**CTHT_0053450 (F-actin-capping protein subunit beta) in Chaetomium thermophilum**

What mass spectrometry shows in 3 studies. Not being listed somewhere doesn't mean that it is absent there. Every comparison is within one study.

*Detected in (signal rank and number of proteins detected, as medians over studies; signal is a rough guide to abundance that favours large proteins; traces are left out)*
  mycelium	#1000 of 3700 (1 study)
  cultured cells	#1300 of 5000 (1 study)

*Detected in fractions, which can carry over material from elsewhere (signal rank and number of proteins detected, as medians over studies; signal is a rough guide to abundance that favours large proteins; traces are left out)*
  cultured cells, high-molecular-weight SEC fractions	#210 of 3000 (1 study)